== Proteins captured by a cysteine-reactive pyridoxal probe (10 µM) in living Escherichia coli K-12 ==

Pyridoxal kinases phosphorylate pyridoxal to make pyridoxal phosphate, and in many of them a cysteine in a flexible lid forms a hemithioacetal with the substrate aldehyde. The probe used here is a pyridoxal analogue in which the aldehyde is replaced by an electrophilic trap that covalently captures such reactive cysteines, and it carries an alkyne handle. Stationary-phase E. coli cells were incubated with the probe or with DMSO alone. Labelled proteins were clicked to biotin-azide after lysis and enriched on avidin beads before label-free quantification.

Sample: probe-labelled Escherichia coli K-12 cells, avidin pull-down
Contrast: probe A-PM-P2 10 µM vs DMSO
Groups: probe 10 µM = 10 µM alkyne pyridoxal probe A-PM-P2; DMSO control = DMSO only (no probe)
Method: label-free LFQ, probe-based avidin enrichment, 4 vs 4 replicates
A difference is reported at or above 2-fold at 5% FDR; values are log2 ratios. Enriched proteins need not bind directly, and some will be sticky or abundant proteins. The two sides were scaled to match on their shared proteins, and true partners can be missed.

Of 825 proteins tested, 20 were enriched.

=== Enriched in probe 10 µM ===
Gene	Name	Log2 ratio	Consistent replicates
rsmI	Ribosomal RNA small subunit methyltransferase I	+6.9	4/4
gstA	Glutathione S-transferase GstA	+4.6	4/4
pdxY	Pyridoxal kinase PdxY	+3.4	4/4
tdcF	Putative reactive intermediate deaminase TdcF	+2.5	4/4
trxA	Thioredoxin 1	+2.3	4/4
dapA	4-hydroxy-tetrahydrodipicolinate synthase	+2.1	4/4
polA	DNA polymerase I	+1.9	4/4
yiiM	Protein YiiM	+1.7	4/4
pyrC	Dihydroorotase	+1.5	4/4
yjjI	Uncharacterized protein YjjI	+1.5	4/4
dsbC	Thiol:disulfide interchange protein DsbC	+1.4	4/4
nfuA	Fe/S biogenesis protein NfuA	+1.3	4/4
gatA	PTS system galactitol-specific EIIA component	+1.3	4/4
mgsA	Methylglyoxal synthase	+1.3	4/4
tyrB	Aromatic-amino-acid aminotransferase	+1.2	4/4
katG	Catalase-peroxidase	+1.1	4/4
ilvB	Acetolactate synthase isozyme 1 large subunit	+1.0	4/4
iscU	Iron-sulfur cluster assembly scaffold protein IscU	+1.0	4/4

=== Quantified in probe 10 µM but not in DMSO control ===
Gene	Name	Replicates detected
rpmD	Large ribosomal subunit protein uL30	4/4
marR	Multiple antibiotic resistance protein MarR	4/4

These values measure enrichment over a no-probe pull-down, not changes in protein abundance. The E. coli pyridoxal kinase PdxY is strongly captured. Several other captured proteins, including thioredoxin 1 and the disulfide isomerase DsbC, rely on reactive cysteines, which fits a cysteine-directed electrophile.